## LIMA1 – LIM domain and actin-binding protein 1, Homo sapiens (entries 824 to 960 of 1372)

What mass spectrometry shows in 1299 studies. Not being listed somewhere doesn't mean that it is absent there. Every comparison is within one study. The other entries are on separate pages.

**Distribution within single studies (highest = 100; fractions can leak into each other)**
foreskin fibroblasts 100, embryoid bodies 75, embryonic stem cells 29
Caki-1 cells 100, A-498 cells 82, Caki-2 cells 63, ECRF24 cells 23, down to ACHN cells 1
EBV B lymphoblastoid cells cell surface 100, KOPN-8 cells cell surface 24, REH cells cell surface 23
SD-1 cells 100, SET-2 cells 77, HEL92.1.7 cells 74, RS4;11 cells 54, down to OCI-AML5 cells 2
SK-MEL-3 cells 100, RPMI-7951 cells 69, G-361 cells 56, A375 cells 37, down to SK-MEL-1 cells 26
CCRF-SB cells 100, HAL-01 cells 83, COG-LL-356h cells 77, BE-13 cells 71, down to MHH-CALL-4 cells 6
KYSE-270 cells 100, SU.86.86 cells 61, TT cells 38, COR-L24 cells 17
iPSC-derived endothelial cells 100, HUVEC 61, induced pluripotent stem cells 40
fractions of trophectoderm stem cells: whole 100, nanovesicles 25, extracellular vesicles 21
CAL-33 cells 100, SK-N-AS cells 27, HEK293T cells 25, Jurkat cells 13
U2OS cells 100, HCT116 cells 73, RPE1 cells 69, HEK293T cells 33
SNU-182 cells 100, Hep3B cells 43, Huh7 cells 33, SNU-387 cells 31, down to HuH-6 cells 14
BLM cells 100, NCI-H1975 cells 74, A431 cells 74, LPS141 cells 65, down to MCF7 cells 11
PANC-1 cells 100, AsPC-1 cells 82, MIA PaCa-2 cells 57, SW1990 cells 52, down to HPAC cells 41
GAMG cells 100, U2OS cells 45, RKO cells 12, LNCaP cells 12, down to Jurkat cells 2
SNU-182 cells 100, Hep3B cells 43, Huh7 cells 33, PLC/PRF/5 cells 31, down to PH5CM-LTb1 cells 14
NCI-H1975 cells culture medium 100, NCI-H23 cells culture medium 49, NCI-H1437 cells culture medium 10
GIN31 cells 100, GIN8 cells 33, astrocytes 26, GIN28 cells 22
pancreatic stellate cells 100, PANC-1 and stellate cell co-culture 39, PANC-1 cells 32
pancreatic stellate cells 100, PANC-1 and stellate cell co-culture 37, PANC-1 cells 28
SK-OV-3 cells 100, CaOV3 cells 97, JHOC-5 cells 73, A2780 cells 55, down to OVSAHO cells 16
fractions of neural stem cells: nucleus 100, whole 36, cytosol 33
MOLM-16 cells 100, K562 cells 34, NOMO-1 cells 16
MDA-MB-231 cells 100, BT-549 cells 75, MCF10A cells 30
fractions of HEK293T cells: microsomes 100, whole 23, REEP5-positive ER membrane vesicles 20
fractions of HEK293T cells: microsomes 100, SEC61b-positive ER membrane vesicles 65, whole 48
fractions of MDA-MB-231 cells: large extracellular vesicles 100, motile vesicles 45, blebbisomes 29, small extracellular vesicles 27

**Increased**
human oocytes and preimplantation embryos from clinically discarded material; 2-cell embryo vs germinal vesicle oocyte: 6.9-fold (n=2)
migrasomes purified from human 786-O renal carcinoma cells; ITM2B knockdown vs control: 2.4-fold (n=3)
human A375 melanoma cells; gemcitabine (20 nM, 24 h) vs untreated: 1.7-fold (n=3)
human A549 lung adenocarcinoma cells; bleomycin (60 ug/mL, 72 h) vs DMSO control: 1.6-fold (n=5)
human A673 Ewing sarcoma cells with doxycycline-inducible EWSR1-FLI1 shRNA; doxycycline-induced EWSR1-FLI1 knockdown vs untreated: 1.7-fold (n=3)
primary B cells isolated from human peripheral blood and cultured; EBV infection (4 days) vs uninfected: 1.9-fold (n=3)
primary B cells isolated from human peripheral blood and cultured; EBV infection (7 days) vs uninfected: 1.9-fold (n=3)
primary B cells isolated from human peripheral blood and cultured; EBV infection (14 days) vs uninfected: 2.4-fold (n=3)
primary B cells isolated from human peripheral blood and cultured; EBV infection (28 days) vs uninfected: 3.1-fold (n=3)
chromatin fraction of human BLaER1 cells; 24 h after induction vs uninduced, both DMSO vehicle: 2.2-fold (n=3)
surgically resected breast tissue from patients with triple-negative breast cancer; triple-negative breast tumor vs matched adjacent non-tumor tissue: 2-fold (n=9)
human BT-549 breast cancer cells vs human MCF-10A breast epithelial cells; BT-549 triple-negative breast cancer cells vs non-tumorigenic MCF-10A cells: 2.5-fold (n=9)
differentiated epithelial cells of human colon organoids grown in vitro vs stem cells of human colon organoids grown in vitro; differentiated cells vs stem cells: 2.2-fold (n=3)
human colorectal cancer patient-derived organoid cells; IKKα knockout vs wild type: 1.6-fold (n=3)
human CRL-1620 brain cancer cells; Plasmax vs DMEM culture medium: 2.4-fold (n=3)
cultured human cancer cells carrying mutant p53 R273H; p62 knockdown vs control shRNA: 1.5-fold (n=2)
cultured human cancer cells carrying mutant p53 R273H; p53 and p62 double knockdown vs control shRNA: 1.6-fold (n=2)
embryoid bodies differentiated from human HS980 embryonic stem cells vs human HS980 embryonic stem cells; embryoid body differentiation vs undifferentiated stem cells: 2.5-fold (n=3)
esophageal biopsies from people; active eosinophilic esophagitis vs controls without active disease: 2.2-fold (n=15)
human EW-22 Ewing sarcoma cells with doxycycline-inducible EWSR1-FLI1 shRNA; doxycycline-induced EWSR1-FLI1 knockdown vs untreated: 1.6-fold (n=3)
human EW-7 Ewing sarcoma cells with doxycycline-inducible EWSR1-FLI1 shRNA; doxycycline-induced EWSR1-FLI1 knockdown vs untreated: 1.5-fold (n=3)
microdissected parenchymal regions of pancreas from pancreatic ductal adenocarcinoma patients; neoplastic parenchyma vs histologically healthy acinar parenchyma: 3.2-fold (n=9)
human GSC456 glioblastoma stem cells; YRDC knockdown vs control knockdown, both in high threonine medium: 1.9-fold (n=4)
human HAP1 cells; USP18 knockout vs wild type, both treated with IFN: 5-fold (n=3)
human HAP1 cells; IFNα2a vs untreated, in USP18 knockout: 5.4-fold (n=3)
human HAP1 cells; NAA35 knockout vs wild type: 2.7-fold (n=4)
human HCT116 colorectal cancer cells; BRG1 knockout after 8 months vs early time point: 3.9-fold (n=2)
human HEK293 cells; ATP5F1B knockout vs wild type: 1.5-fold (n=3)
human HEK293 cells; SDHA knockout vs control: 1.8-fold (n=3)
human HEK293 wild-type cells; hypoxia (1% O2, 1 week) vs normoxia (21% O2): 1.5-fold (n=3)
human induced pluripotent stem cells undergoing hepatogenic differentiation; day 12 of HC3X differentiation vs day 0 undifferentiated: 1.8-fold (n=4)
human induced pluripotent stem cells undergoing hepatogenic differentiation; day 20 of HC3X differentiation vs day 0 undifferentiated: 2.6-fold (n=4)
3D spheroids of primary human hepatocytes; serum-free substitute vs fetal bovine serum at seeding, 1 week culture: 1.6-fold (n=4)
3D spheroids of primary human hepatocytes; serum-free substitute vs fetal bovine serum at seeding, 2 weeks culture: 1.9-fold (n=4)
human HL-60 acute myeloid leukemia cells; venetoclax-azacitidine resistant subline vs parental: 2.6-fold (n=4)
human HL-60 clone 15 cells; sodium butyrate plus IL-5 (5 days) vs undifferentiated: 1.8-fold (n=4)
human HT-29 colorectal adenocarcinoma cells; 50 µM mitragynine (24 h) vs DMSO vehicle: 1.5-fold (n=5)
human hTERT RPE-1 retinal pigment epithelial cells; ionizing radiation-induced senescence vs proliferating cells: 2.2-fold (n=4)
human IMR-32 neuroblastoma cells stably transduced with shRNA lentivirus; PHLDA1 silencing vs control shRNA: 1.6-fold (n=5)
proliferative early-passage human IMR90 lung fibroblasts; DMAG-17 (3 days) vs untreated: 2.4-fold (n=3)
induced hepatocytes differentiated from human iPSCs in culture vs human induced pluripotent stem cells; induced hepatocytes vs iPSCs, both control: 2.8-fold (n=5)
human hiPSC-derived Ngn2-induced neurons vs human hiPSCs; Ngn2-induced neurons (18 days) vs hiPSCs: 1.6-fold (n=2)
human iPSC-derived NGN2-induced glutamatergic neurons; differentiation time point 10 vs time point 1: 2.4-fold (n=2)
H9 human embryonic stem cells differentiating into induced neurons by NGN2 induction; day 1 vs day 0 of neuronal differentiation: 6.1-fold (n=2)
H9 human embryonic stem cells differentiating into induced neurons by NGN2 induction; day 2 vs day 0 of neuronal differentiation: 11-fold (n=2)
H9 human embryonic stem cells differentiating into induced neurons by NGN2 induction; day 4 vs day 0 of neuronal differentiation: 9.9-fold (n=2)
H9 human embryonic stem cells differentiating into induced neurons by NGN2 induction; day 6 vs day 0 of neuronal differentiation: 9.8-fold (n=2); this study has 3 more such comparisons
decellularized extracellular matrix deposited by iPSC-derived cardiac fibroblasts; pro-fibrotic conditions (no bFGF, higher seeding density) vs control (bFGF): 2.9-fold (n=3)
human iPSC-derived endothelial cells vs human induced pluripotent stem cells; iPSC-derived endothelial cells (day 21) vs undifferentiated iPSCs: 2.6-fold (n=3)
human induced pluripotent stem cells differentiated into keratinocytes in culture; day 17 of differentiation vs day 0: 6.6-fold (n=5)
human KOLF2.1J iPSCs differentiated into neurons in culture; day 3 of neuronal differentiation vs undifferentiated iPSCs: 1.6-fold (n=5)
human KOLF2.1J iPSCs differentiated into neurons in culture; day 7 of neuronal differentiation vs undifferentiated iPSCs: 3.9-fold (n=5)
human KOLF2.1J iPSCs differentiated into neurons in culture; day 10 of neuronal differentiation vs undifferentiated iPSCs: 2.3-fold (n=5)
human NGN3-inducible iPSC-derived neurons (NGN3m line) differentiated in culture; day 1 vs day 0 of doxycycline-induced NGN3 differentiation: 1.9-fold (n=3)
human NGN3-inducible iPSC-derived neurons (NGN3m line) differentiated in culture; day 3 vs day 0 of doxycycline-induced NGN3 differentiation: 2.1-fold (n=3)
human NGN3-inducible iPSC-derived neurons (NGN3m line) differentiated in culture; day 5 vs day 0 of doxycycline-induced NGN3 differentiation: 3.5-fold (n=3)
human NGN3-inducible iPSC-derived neurons (NGN3m line) differentiated in culture; day 5 vs day 3 of doxycycline-induced NGN3 differentiation: 1.6-fold (n=3)
human Ff-I01 iPSCs differentiated into hepatocyte-like cells in 2D culture; day 7 of differentiation vs day 0 iPSCs: 1.3-fold (n=3)
human Ff-I01 iPSCs differentiated into hepatocyte-like cells in 2D culture; day 11 of differentiation vs day 0 iPSCs: 1.5-fold (n=3)
human Ff-I01 iPSCs differentiated into hepatocyte-like cells in 2D culture; day 13 of differentiation vs day 0 iPSCs: 1.6-fold (n=3)
human Ff-I01 iPSCs differentiated into hepatocyte-like cells in 2D culture; day 17 of differentiation vs day 0 iPSCs: 3.5-fold (n=2)
human Ff-I01 iPSCs differentiated into hepatocyte-like cells in 2D culture; day 21 of differentiation vs day 0 iPSCs: 3.9-fold (n=3)
human jejunal enteroids derived from adult stem cells; basal-out suspension culture vs Matrigel culture, both in differentiation medium for 6 days: 3.2-fold (n=4)
human jejunal enteroids derived from adult stem cells; apical-out suspension culture vs Matrigel culture, both in differentiation medium for 6 days: 4.1-fold (n=4)
human JeKo-1 mantle cell lymphoma cells with CRISPR activation; CTL019 CAR-T cells (3 days) vs no CAR-T cells, non-targeting control: 2-fold (n=3)
human K029A melanoma cells; pitavastatin plus GGPP vs pitavastatin alone, in BRAF-inhibitor resistant cells: 1.5-fold (n=3)
adjacent non-tumour kidney tissue from patients with chromophobe renal cell carcinoma; chromophobe renal cell carcinoma tumour vs adjacent healthy kidney tissue: 8.4-fold (n=10)
liver tissue from patients with hepatocellular carcinoma; hepatocellular carcinoma tumor vs adjacent non-tumor tissue: 2.2-fold (n=124)
human LNCaP prostate cancer cells grown as 3D organoids in matrix; apalutamide-resistant vs parental: 1.7-fold (n=4)
human MCF7 breast cancer cells; STARD7 shRNA knockdown vs control shRNA: 1.9-fold (n=3)
human MCF7 breast cancer cells; long-term estrogen-deprived (LTED) vs parental, both serum-starved and unstimulated: 2.9-fold (n=3)
human MCF7 breast cancer cells; tamoxifen-resistant (TAMR) vs parental, both serum-starved and unstimulated: 4-fold (n=3)
human MCF7 breast cancer cells; long-term estrogen-deprived (LTED) cells in their own estrogen-free medium vs parental cells in normal medium: 2.9-fold (n=3)
human MCF7 breast cancer cells; tamoxifen-resistant (TAMR) cells with 4-hydroxytamoxifen vs parental cells in normal medium: 3.6-fold (n=3)
human MCF7 breast cancer cells; long-term estrogen deprivation vs parental regular medium: 3.2-fold (n=3)
serum-free culture medium of human MDA-MB-231 breast cancer cells; palbociclib (7 days) vs DMSO: 1.6-fold (n=3)
human MDA-MB-231 breast cancer cells vs human MCF-10A breast epithelial cells; MDA-MB-231 triple-negative breast cancer cells vs non-tumorigenic MCF-10A cells: 3.2-fold (n=9)
human MHH-ES-1 Ewing sarcoma cells with doxycycline-inducible EWSR1-FLI1 shRNA; doxycycline-induced EWSR1-FLI1 knockdown vs untreated: 3.4-fold (n=3)
human MIA PaCa-2 pancreatic cancer cells; JPH203 vs untreated: 1.4-fold (n=3)
human MRC-5 lung fibroblast cells; baicalein vs control, both stimulated with TGF-β1: 1.7-fold (n=3)
human OMM2.5 uveal melanoma cells expressing Cas9 with a doxycycline-inducible CDS2 sgRNA; doxycycline-induced CDS2 knockout vs DMSO vehicle: 1.3-fold (n=3)
human oocytes; in vivo matured MII vs germinal vesicle stage: 10-fold (n=12)
human PANC-1 pancreatic cancer cells; RMC-7977 (168 h) vs DMSO: 2.3-fold (n=3)
formalin-fixed paraffin-embedded pancreas tissue from people; pancreatic ductal adenocarcinoma vs normal: 2.1-fold (n=9)
human pancreatic ductal adenocarcinoma cells; sotorasib (3 days) vs DMSO: 2-fold (n=3)
human pancreatic ductal adenocarcinoma cells; sotorasib (5 days) vs DMSO: 3.1-fold (n=3)
pancreatic cells differentiated in vitro from human embryonic stem cell line HUES8; day 59 duct-like organoids vs day 13 pancreatic progenitors: 2.2-fold (n=3)
human PaTu-8902 pancreatic cancer cells; 500 nM brequinar (7 days) vs DMSO: 2.1-fold (n=3)
human PaTu-8902 pancreatic cancer cells; 5 uM brequinar (7 days) vs DMSO: 2.4-fold (n=3)
human PC-3 prostate cancer cells; long-term zinc treatment vs untreated: 1.9-fold (n=3)
single human PC3 prostate cancer cells; cisplatin-induced drug-resistant cells vs parental: 1.9-fold (n=72)
human POE Ewing sarcoma cells with doxycycline-inducible EWSR1-FLI1 shRNA; doxycycline-induced EWSR1-FLI1 knockdown vs untreated: 1.9-fold (n=3)
human RD-ES Ewing sarcoma cells with doxycycline-inducible EWSR1-FLI1 shRNA; doxycycline-induced EWSR1-FLI1 knockdown vs untreated: 1.6-fold (n=3)
human RPE1 cells arrested in G1 with palbociclib; palbociclib 6 days vs 2 days: 1.4-fold (n=3)
human RPE1 cells arrested in G1 with palbociclib; palbociclib alone (enlarged) vs palbociclib plus Torin1 for 6 days: 1.5-fold (n=3)
human SEM B-cell acute lymphoblastic leukemia cells carrying an auxin-inducible degron on CTCF; CTCF degradation by IAA (48 h) vs untreated: 1.4-fold (n=3)
human SH-SY5Y neuroblastoma cells; retinoic acid (7 days) vs vehicle: quantified only in RA 7 d (n=3)
human SH-SY5Y neuroblastoma cells; differentiation for 10 days vs undifferentiated, wild type: 1.6-fold (n=3)
human SKOV3-IP1 ovarian cancer cells; 500 nM decitabine vs untreated: 1.7-fold (n=3)
human SUM159 breast cancer cells; MZ1-resistant vs parental: 1.9-fold (n=4)
human SW620 colorectal cancer cells; oxaliplatin vs untreated, both with OGT knockdown: 3.8-fold (n=3)
in vitro stimulated primary human T cells; chronic vs acute stimulation at day 6: 2-fold (n=3)
in vitro stimulated primary human T cells; chronic vs acute stimulation at day 8: 6.5-fold (n=3)
human U2OS osteosarcoma cells; Nutlin-3a (24 h) vs DMSO, in parental cells: 1.6-fold (n=10)
human U2OS osteosarcoma cells; Nutlin-3a (24 h) vs DMSO, in RFX7 knock-out cells: 1.5-fold (n=10)
human U-2 OS osteosarcoma cells; 32 °C vs 37 °C in non-silencing control cells: 1.7-fold (n=4)
human U-2 OS osteosarcoma cells; 32 °C vs 37 °C in CPSF6 knockdown cells: 1.5-fold (n=4)

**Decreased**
human 22Rv1 prostate cancer cells vs human RWPE-1 benign prostate epithelial cells; 22Rv1 prostate cancer cells vs benign RWPE-1 cells, both in MEM: 2.7-fold (n=3)
adrenal gland tissue from children; adrenocortical tumour vs normal adrenal tissue: 1.7-fold (n=32)
ascending colon biopsies from pediatric patients; ulcerative colitis affected area vs control: 1.6-fold (n=30)